**PF3D7_1130500, Conserved oligomeric Golgi complex subunit 2, putative in Plasmodium falciparum**

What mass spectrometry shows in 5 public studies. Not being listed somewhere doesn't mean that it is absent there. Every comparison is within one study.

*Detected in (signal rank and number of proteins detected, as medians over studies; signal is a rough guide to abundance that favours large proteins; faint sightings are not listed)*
- cultured cells  no. 1500 of 3800 (2 studies, 1400 to 1500)
- asexual blood stage (Plasmodium falciparum with Homo sapiens)  no. 1800 of 5900 (1 study)
- cultured cells (Plasmodium falciparum with Homo sapiens)  no. 1500 of 2600 (1 study)
- gametocytes  no. 2900 of 4300 (1 study)

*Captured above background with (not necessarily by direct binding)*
- streptavidin pull-downs from schizont-stage Plasmodium falciparum NF54 parasites cultured in human erythrocytes | PfSAMS-GFP-BirA pull-down vs wild-type NF54 control pull-down | quantified only in PfSAMS BioID (n=3)